kif11 (Kinesin family member 11), Danio rerio

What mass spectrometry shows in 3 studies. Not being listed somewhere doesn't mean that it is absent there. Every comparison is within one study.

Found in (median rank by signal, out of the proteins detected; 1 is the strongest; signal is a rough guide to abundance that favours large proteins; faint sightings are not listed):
* embryo	rank 700 of 3800 (1 study)
* larval trunk	rank 4600 of 6800 (1 study)

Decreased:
* day 28 (late stationary phase) vs day 4 (early exponential phase) — zebrafish PAC2 embryonic cell line cultured cells — 9x (n=3)
* day 18 (early stationary phase) vs day 7 (mid-exponential phase) — zebrafish PAC2 embryonic cell line cultured cells — 2.6x (n=3)